== Sus scrofa SLC25A21, Solute carrier family 25 member 21 ==

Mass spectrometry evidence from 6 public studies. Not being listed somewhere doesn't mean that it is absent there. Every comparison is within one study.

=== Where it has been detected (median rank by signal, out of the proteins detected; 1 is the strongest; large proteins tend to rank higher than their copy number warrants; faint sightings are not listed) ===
* kidney | #660 of 3300 (1 study)
* liver | #1400 of 3700 (2 studies, 1200 to 1500)
* proximal colon | #2000 of 3500 (1 study)
* duodenum | #2000 of 3500 (1 study)
* cecum | #2200 of 3500 (1 study)
* granulosa cells | #2400 of 4300 (1 study)
* pancreas | #3100 of 6000 (1 study)